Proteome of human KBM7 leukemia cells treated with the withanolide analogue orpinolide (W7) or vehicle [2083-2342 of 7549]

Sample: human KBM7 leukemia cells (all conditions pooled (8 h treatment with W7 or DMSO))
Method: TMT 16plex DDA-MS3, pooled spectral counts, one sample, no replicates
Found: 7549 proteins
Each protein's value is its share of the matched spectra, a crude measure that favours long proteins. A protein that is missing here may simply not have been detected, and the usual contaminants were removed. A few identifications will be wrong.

| rank | gene name | protein name | share (ppm) |
| --- | --- | --- | --- |
| 2083 | LCP2 | Lymphocyte cytosolic protein 2 | 130 |
| 2084 | PLK1 | Serine/threonine-protein kinase PLK1 | 130 |
| 2085 | ICAM1 | Intercellular adhesion molecule 1 | 130 |
| 2086 | GMIP | GEM-interacting protein | 130 |
| 2087 | PRDX5 | Peroxiredoxin-5, mitochondrial | 130 |
| 2088 | SYNRG | Synergin gamma | 130 |
| 2089 | CTSB | Cathepsin B | 130 |
| 2090 | RAB35 | Ras-related protein Rab-35 | 130 |
| 2091 | CCDC9 | Coiled-coil domain-containing protein 9 | 130 |
| 2092 | FAF2 | FAS-associated factor 2 | 130 |
| 2093 | SLFN11 | Schlafen family member 11 | 130 |
| 2094 | NAA35 | N-alpha-acetyltransferase 35, NatC auxiliary subunit | 130 |
| 2095 | CDKAL1 | Threonylcarbamoyladenosine tRNA methylthiotransferase | 130 |
| 2096 | TAB1 | TGF-beta-activated kinase 1 and MAP3K7-binding protein 1 | 130 |
| 2097 | CCDC22 | Coiled-coil domain-containing protein 22 | 130 |
| 2098 | CASK | Peripheral plasma membrane protein CASK | 130 |
| 2099 | CD74 | HLA class II histocompatibility antigen gamma chain | 130 |
| 2100 | RLF | Zinc finger protein Rlf | 130 |
| 2101 | POLD2 | DNA polymerase delta subunit 2 | 130 |
| 2102 | CDC20 | Cell division cycle protein 20 homolog | 130 |
| 2103 | FOXRED1 | FAD-dependent oxidoreductase domain-containing protein 1 | 130 |
| 2104 | RPS29 | Small ribosomal subunit protein uS14 | 130 |
| 2105 | SMAP | Small acidic protein | 130 |
| 2106 | PDXDC1 | Pyridoxal-dependent decarboxylase domain-containing protein 1 | 130 |
| 2107 | LENG8 | Leukocyte receptor cluster member 8 | 130 |
| 2108 | UNK | RING finger protein unkempt homolog | 130 |
| 2109 | SMPD4 | Sphingomyelin phosphodiesterase 4 | 130 |
| 2110 | DCAF1 | DDB1- and CUL4-associated factor 1 | 130 |
| 2111 | INF2 | Inverted formin-2 | 130 |
| 2112 | MYO9A | Unconventional myosin-IXa | 130 |
| 2113 | PTK7 | Inactive tyrosine-protein kinase 7 | 130 |
| 2114 | CDC42BPA | Serine/threonine-protein kinase MRCK alpha | 130 |
| 2115 | GCC1 | GRIP and coiled-coil domain-containing protein 1 | 130 |
| 2116 | TSFM | Elongation factor Ts, mitochondrial | 130 |
| 2117 | DCAF7 | DDB1- and CUL4-associated factor 7 | 130 |
| 2118 | EXOSC9 | Exosome complex component RRP45 | 130 |
| 2119 | AKR7A2 | Aflatoxin B1 aldehyde reductase member 2 | 130 |
| 2120 | TRIP4 | Activating signal cointegrator 1 | 130 |
| 2121 | SSR1 | Translocon-associated protein subunit alpha | 130 |
| 2122 | LAMTOR1 | Ragulator complex protein LAMTOR1 | 130 |
| 2123 | CASP3 | Caspase-3 | 130 |
| 2124 | PTPN2 | Tyrosine-protein phosphatase non-receptor type 2 | 130 |
| 2125 | RPIA | Ribose-5-phosphate isomerase | 130 |
| 2126 | GSDMD | Gasdermin-D | 130 |
| 2127 | KIDINS220 | Kinase D-interacting substrate of 220 kDa | 130 |
| 2128 | BRCA1 | Breast cancer type 1 susceptibility protein | 130 |
| 2129 | JMJD1C | Probable JmjC domain-containing histone demethylation protein 2C | 130 |
| 2130 | GET3 | ATPase GET3 | 130 |
| 2131 | RALGAPA1 | Ral GTPase-activating protein subunit alpha-1 | 130 |
| 2132 | CDK11B | Cyclin-dependent kinase 11B | 130 |
| 2133 | ALDH1B1 | Aldehyde dehydrogenase X, mitochondrial | 130 |
| 2134 | GIT2 | ARF GTPase-activating protein GIT2 | 130 |
| 2135 | PIK3CD | Phosphatidylinositol 4,5-bisphosphate 3-kinase catalytic subunit delta isoform | 130 |
| 2136 | NDUFV3 | NADH dehydrogenase [ubiquinone] flavoprotein 3, mitochondrial | 130 |
| 2137 | TRIP10 | Cdc42-interacting protein 4 | 130 |
| 2138 | PMS1 | PMS1 protein homolog 1 | 130 |
| 2139 | SH3KBP1 | SH3 domain-containing kinase-binding protein 1 | 130 |
| 2140 | TUBGCP3 | Gamma-tubulin complex component 3 | 130 |
| 2141 | PACSIN3 | Protein kinase C and casein kinase substrate in neurons protein 3 | 130 |
| 2142 | NCOA5 | Nuclear receptor coactivator 5 | 130 |
| 2143 | MPHOSPH8 | M-phase phosphoprotein 8 | 130 |
| 2144 | TMX3 | Protein disulfide-isomerase TMX3 | 130 |
| 2145 | PUM3 | Pumilio homolog 3 | 130 |
| 2146 | EIF2B1 | Translation initiation factor eIF2B subunit alpha | 130 |
| 2147 | MTMR1 | Phosphatidylinositol-3-phosphate phosphatase MTMR1 | 130 |
| 2148 | BAG2 | BAG family molecular chaperone regulator 2 | 130 |
| 2149 | TRMT1 | tRNA (guanine(26)-N(2))-dimethyltransferase | 130 |
| 2150 | STBD1 | Starch-binding domain-containing protein 1 | 130 |
| 2151 | KDM4B | Lysine-specific demethylase 4B | 130 |
| 2152 | CSRP1 | Cysteine and glycine-rich protein 1 | 130 |
| 2153 | GFUS | GDP-L-fucose synthase | 130 |
| 2154 | ADRM1 | Proteasomal ubiquitin receptor ADRM1 | 130 |
| 2155 | HM13 | Signal peptide peptidase | 130 |
| 2156 | PGAM5 | Serine/threonine-protein phosphatase PGAM5, mitochondrial | 130 |
| 2157 | ARFGAP1 | ADP-ribosylation factor GTPase-activating protein 1 | 130 |
| 2158 | TICAM2 | TIR domain-containing adapter molecule 2 | 130 |
| 2159 | MAVS | Mitochondrial antiviral-signaling protein | 130 |
| 2160 | MRPS5 | Small ribosomal subunit protein uS5m | 130 |
| 2161 | RAD23A | UV excision repair protein RAD23 homolog A | 130 |
| 2162 | PDHX | Pyruvate dehydrogenase protein X component, mitochondrial | 130 |
| 2163 | G3BP2 | Ras GTPase-activating protein-binding protein 2 | 130 |
| 2164 | NEDD8 | Ubiquitin-like protein NEDD8 | 130 |
| 2165 | LEMD2 | LEM domain-containing protein 2 | 130 |
| 2166 | EIF4ENIF1 | Eukaryotic translation initiation factor 4E transporter | 130 |
| 2167 | LRPAP1 | Alpha-2-macroglobulin receptor-associated protein | 130 |
| 2168 | ZNF217 | Zinc finger protein 217 | 130 |
| 2169 | SNAP23 | Synaptosomal-associated protein 23 | 130 |
| 2170 | CBX1 | Chromobox protein homolog 1 | 130 |
| 2171 | H1-10 | Histone H1.10 | 130 |
| 2172 | ZNF644 | Zinc finger protein 644 | 130 |
| 2173 | NAA50 | N-alpha-acetyltransferase 50 | 130 |
| 2174 | DNMT3A | DNA (cytosine-5)-methyltransferase 3A | 130 |
| 2175 | MFN2 | Mitofusin-2 | 130 |
| 2176 | BCR | Breakpoint cluster region protein | 130 |
| 2177 | USP8 | Ubiquitin carboxyl-terminal hydrolase 8 | 130 |
| 2178 | EML3 | Echinoderm microtubule-associated protein-like 3 | 130 |
| 2179 | SLIRP | SRA stem-loop-interacting RNA-binding protein, mitochondrial | 130 |
| 2180 | ERCC5 | DNA excision repair protein ERCC-5 | 130 |
| 2181 | DLG1 | Disks large homolog 1 | 130 |
| 2182 | NCAPG2 | Condensin-2 complex subunit G2 | 130 |
| 2183 | PPP1R9B | Neurabin-2 | 130 |
| 2184 | EXOC1 | Exocyst complex component 1 | 130 |
| 2185 | ROBO1 | Roundabout homolog 1 | 130 |
| 2186 | ABCC4 | ATP-binding cassette sub-family C member 4 | 130 |
| 2187 | GCLC | Glutamate--cysteine ligase catalytic subunit | 130 |
| 2188 | WDR74 | WD repeat-containing protein 74 | 130 |
| 2189 | PLEKHO2 | Pleckstrin homology domain-containing family O member 2 | 130 |
| 2190 | PSD4 | PH and SEC7 domain-containing protein 4 | 120 |
| 2191 | IST1 | IST1 homolog | 120 |
| 2192 | MAPKAPK3 | MAP kinase-activated protein kinase 3 | 120 |
| 2193 | RSRC2 | Arginine/serine-rich coiled-coil protein 2 | 120 |
| 2194 | ERCC3 | General transcription and DNA repair factor IIH helicase/translocase subunit XPB | 120 |
| 2195 | IMPA1 | Inositol monophosphatase 1 | 120 |
| 2196 | ZC3HC1 | Zinc finger C3HC-type protein 1 | 120 |
| 2197 | CNOT2 | CCR4-NOT transcription complex subunit 2 | 120 |
| 2198 | PTCD3 | Small ribosomal subunit protein mS39 | 120 |
| 2199 | RSRC1 | Serine/Arginine-related protein 53 | 120 |
| 2200 | VPS51 | Vacuolar protein sorting-associated protein 51 homolog | 120 |
| 2201 | AK3 | GTP:AMP phosphotransferase AK3, mitochondrial | 120 |
| 2202 | AIMP2 | Aminoacyl tRNA synthase complex-interacting multifunctional protein 2 | 120 |
| 2203 | SNAP29 | Synaptosomal-associated protein 29 | 120 |
| 2204 | EIF4A2 | Eukaryotic initiation factor 4A-II | 120 |
| 2205 | AAAS | Aladin | 120 |
| 2206 | AUP1 | Lipid droplet-regulating VLDL assembly factor AUP1 | 120 |
| 2207 | CHMP2A | Charged multivesicular body protein 2a | 120 |
| 2208 | OTUD6B | Deubiquitinase OTUD6B | 120 |
| 2209 | PSMD9 | 26S proteasome non-ATPase regulatory subunit 9 | 120 |
| 2210 | ZNF106 | Zinc finger protein 106 | 120 |
| 2211 | SETD3 | Actin-histidine N-methyltransferase | 120 |
| 2212 | ABCD3 | ATP-binding cassette sub-family D member 3 | 120 |
| 2213 | TOP3A | DNA topoisomerase 3-alpha | 120 |
| 2214 | RSBN1 | Lysine-specific demethylase 9 | 120 |
| 2215 | C15orf39 | Uncharacterized protein C15orf39 | 120 |
| 2216 | SMG8 | Nonsense-mediated mRNA decay factor SMG8 | 120 |
| 2217 | AKAP1 | A-kinase anchor protein 1, mitochondrial | 120 |
| 2218 | OPTN | Optineurin | 120 |
| 2219 | METTL13 | eEF1A lysine and N-terminal methyltransferase | 120 |
| 2220 | RPL36A | Large ribosomal subunit protein eL42 | 120 |
| 2221 | CEP152 | Centrosomal protein of 152 kDa | 120 |
| 2222 | SRP9 | Signal recognition particle 9 kDa protein | 120 |
| 2223 | RPA2 | Replication protein A 32 kDa subunit | 120 |
| 2224 | KNOP1 | Lysine-rich nucleolar protein 1 | 120 |
| 2225 | THADA | tRNA (32-2'-O)-methyltransferase regulator THADA | 120 |
| 2226 | TMED9 | Transmembrane emp24 domain-containing protein 9 | 120 |
| 2227 | FBN2 | Fibrillin-2 | 120 |
| 2228 | MECP2 | Methyl-CpG-binding protein 2 | 120 |
| 2229 | ANKS1A | Ankyrin repeat and SAM domain-containing protein 1A | 120 |
| 2230 | METTL3 | N(6)-adenosine-methyltransferase catalytic subunit METTL3 | 120 |
| 2231 | HLTF | Helicase-like transcription factor | 120 |
| 2232 | CRACD | Capping protein-inhibiting regulator of actin dynamics | 120 |
| 2233 | POLR3C | DNA-directed RNA polymerase III subunit RPC3 | 120 |
| 2234 | ARAF | Serine/threonine-protein kinase A-Raf | 120 |
| 2235 | BCAS2 | Pre-mRNA-splicing factor SPF27 | 120 |
| 2236 | ELF1 | ETS-related transcription factor Elf-1 | 120 |
| 2237 | CTBP2 | C-terminal-binding protein 2 | 120 |
| 2238 | ARHGAP1 | Rho GTPase-activating protein 1 | 120 |
| 2239 | PDIA5 | Protein disulfide-isomerase A5 | 120 |
| 2240 | TRIP6 | Thyroid receptor-interacting protein 6 | 120 |
| 2241 | RPUSD2 | Pseudouridylate synthase RPUSD2 | 120 |
| 2242 | YTHDC1 | YTH domain-containing protein 1 | 120 |
| 2243 | AP1M1 | AP-1 complex subunit mu-1 | 120 |
| 2244 | CBFA2T3 | Protein CBFA2T3 | 120 |
| 2245 | SCAF8 | SR-related and CTD-associated factor 8 | 120 |
| 2246 | DSP | Desmoplakin | 120 |
| 2247 | TBCE | Tubulin-specific chaperone E | 120 |
| 2248 | CUL4A | Cullin-4A | 120 |
| 2249 | IRF2BP1 | Interferon regulatory factor 2-binding protein 1 | 120 |
| 2250 | PPT1 | Palmitoyl-protein thioesterase 1 | 120 |
| 2251 | VPS36 | Vacuolar protein-sorting-associated protein 36 | 120 |
| 2252 | POM121 | Nuclear envelope pore membrane protein POM 121 | 120 |
| 2253 | ITCH | E3 ubiquitin-protein ligase Itchy homolog | 120 |
| 2254 | PASK | PAS domain-containing serine/threonine-protein kinase | 120 |
| 2255 | EXOC8 | Exocyst complex component 8 | 120 |
| 2256 | BRAP | BRCA1-associated protein | 120 |
| 2257 | STIM1 | Stromal interaction molecule 1 | 120 |
| 2258 | FDXR | NADPH:adrenodoxin oxidoreductase, mitochondrial | 120 |
| 2259 | ABR | Active breakpoint cluster region-related protein | 120 |
| 2260 | SP1 | Transcription factor Sp1 | 120 |
| 2261 | UQCRFS1 | Cytochrome b-c1 complex subunit Rieske, mitochondrial | 120 |
| 2262 | JAM3 | Junctional adhesion molecule C | 120 |
| 2263 | XPNPEP3 | Xaa-Pro aminopeptidase 3 | 120 |
| 2264 | RPL37A | Large ribosomal subunit protein eL43 | 120 |
| 2265 | KRT8 | Keratin, type II cytoskeletal 8 | 120 |
| 2266 | TERF2 | Telomeric repeat-binding factor 2 | 120 |
| 2267 | NOC3L | Nucleolar complex protein 3 homolog | 120 |
| 2268 | GTF3C2 | General transcription factor 3C polypeptide 2 | 120 |
| 2269 | SASS6 | Spindle assembly abnormal protein 6 homolog | 120 |
| 2270 | LTN1 | E3 ubiquitin-protein ligase listerin | 120 |
| 2271 | CC2D1A | Coiled-coil and C2 domain-containing protein 1A | 120 |
| 2272 | BCL11A | BCL11 transcription factor A | 120 |
| 2273 | TNIK | TRAF2 and NCK-interacting protein kinase | 120 |
| 2274 | SDE2 | Splicing regulator SDE2 | 120 |
| 2275 | MPHOSPH10 | U3 small nucleolar ribonucleoprotein protein MPP10 | 120 |
| 2276 | FLOT2 | Flotillin-2 | 120 |
| 2277 | SUN1 | SUN domain-containing protein 1 | 120 |
| 2278 | SEMA7A | Semaphorin-7A | 120 |
| 2279 | CHEK1 | Serine/threonine-protein kinase Chk1 | 120 |
| 2280 | NEDD4 | E3 ubiquitin-protein ligase NEDD4 | 120 |
| 2281 | ABHD14B | Putative protein-lysine deacylase ABHD14B | 120 |
| 2282 | IKBKB | Inhibitor of nuclear factor kappa-B kinase subunit beta | 120 |
| 2283 | TAF1 | Transcription initiation factor TFIID subunit 1 | 120 |
| 2284 | RTCA | RNA 3'-terminal phosphate cyclase | 120 |
| 2285 | ACP1 | Low molecular weight phosphotyrosine protein phosphatase | 120 |
| 2286 | AKAP11 | A-kinase anchor protein 11 | 120 |
| 2287 | LRRC8C | Volume-regulated anion channel subunit LRRC8C | 120 |
| 2288 | ZNF516 | Zinc finger protein 516 | 120 |
| 2289 | PDE12 | 2',5'-phosphodiesterase 12 | 120 |
| 2290 | IFIT1 | Antiviral innate immune response effector IFIT1 | 120 |
| 2291 | GGCT | Gamma-glutamylcyclotransferase | 120 |
| 2292 | TRAF3IP3 | TRAF3-interacting JNK-activating modulator | 120 |
| 2293 | GTF3C5 | General transcription factor 3C polypeptide 5 | 120 |
| 2294 | USP16 | Ubiquitin carboxyl-terminal hydrolase 16 | 120 |
| 2295 | PUS1 | Pseudouridylate synthase 1 homolog | 120 |
| 2296 | PCNP | PEST proteolytic signal-containing nuclear protein | 120 |
| 2297 | GATD3 | Glutamine amidotransferase-like class 1 domain-containing protein 3, mitochondrial | 120 |
| 2298 | CRABP1 | Cellular retinoic acid-binding protein 1 | 120 |
| 2299 | SENP1 | Sentrin-specific protease 1 | 120 |
| 2300 | CSNK2A2 | Casein kinase II subunit alpha' | 120 |
| 2301 | PHAX | Phosphorylated adapter RNA export protein | 120 |
| 2302 | TTC17 | Tetratricopeptide repeat protein 17 | 120 |
| 2303 | TRMT1L | tRNA (guanine(27)-N(2))-dimethyltransferase | 120 |
| 2304 | LARS2 | Leucine--tRNA ligase, mitochondrial | 120 |
| 2305 | DNAJB6 | DnaJ homolog subfamily B member 6 | 120 |
| 2306 | EXOC5 | Exocyst complex component 5 | 120 |
| 2307 | IGF2BP3 | Insulin-like growth factor 2 mRNA-binding protein 3 | 120 |
| 2308 | CWC27 | Spliceosome-associated protein CWC27 homolog | 120 |
| 2309 | RALBP1 | RalA-binding protein 1 | 120 |
| 2310 | KEAP1 | Kelch-like ECH-associated protein 1 | 120 |
| 2311 | KLC2 | Kinesin light chain 2 | 120 |
| 2312 | PEX19 | Peroxisomal biogenesis factor 19 | 120 |
| 2313 | UBE2M | NEDD8-conjugating enzyme Ubc12 | 120 |
| 2314 | GTF2B | Transcription initiation factor IIB | 120 |
| 2315 | ILK | Scaffold protein ILK | 120 |
| 2316 | NDUFA9 | NADH dehydrogenase [ubiquinone] 1 alpha subcomplex subunit 9, mitochondrial | 120 |
| 2317 | POLR1F | DNA-directed RNA polymerase I subunit RPA43 | 120 |
| 2318 | PPP4R1 | Serine/threonine-protein phosphatase 4 regulatory subunit 1 | 120 |
| 2319 | RBM15B | Putative RNA-binding protein 15B | 120 |
| 2320 | PELO | Protein pelota homolog | 120 |
| 2321 | BRPF1 | Peregrin | 120 |
| 2322 | SPECC1 | Cytospin-B | 120 |
| 2323 | PPP1R21 | Protein phosphatase 1 regulatory subunit 21 | 120 |
| 2324 | PRAG1 | Inactive tyrosine-protein kinase PRAG1 | 120 |
| 2325 | REPS1 | RalBP1-associated Eps domain-containing protein 1 | 120 |
| 2326 | TPSAB1 | Tryptase alpha/beta-1 | 120 |
| 2327 | GALNT7 | N-acetylgalactosaminyltransferase 7 | 120 |
| 2328 | ARID4A | AT-rich interactive domain-containing protein 4A | 120 |
| 2329 | MRPS31 | Small ribosomal subunit protein mS31 | 120 |
| 2330 | DTYMK | Thymidylate kinase | 120 |
| 2331 | TATDN1 | Deoxyribonuclease TATDN1 | 120 |
| 2332 | PIGS | GPI-anchor transamidase component PIGS | 120 |
| 2333 | CDC42 | Cell division control protein 42 homolog | 120 |
| 2334 | SLC2A3 | Solute carrier family 2, facilitated glucose transporter member 3 | 120 |
| 2335 | CSTB | Cystatin-B | 120 |
| 2336 | ACSS1 | Acetyl-coenzyme A synthetase 2-like, mitochondrial | 120 |
| 2337 | DNAJA3 | DnaJ homolog subfamily A member 3, mitochondrial | 120 |
| 2338 | UTP15 | U3 small nucleolar RNA-associated protein 15 homolog | 120 |
| 2339 | FHL1 | Four and a half LIM domains protein 1 | 120 |
| 2340 | PCYT1A | Choline-phosphate cytidylyltransferase A | 120 |
| 2341 | INO80 | Chromatin-remodeling ATPase INO80 | 120 |
| 2342 | LCOR | Ligand-dependent corepressor | 120 |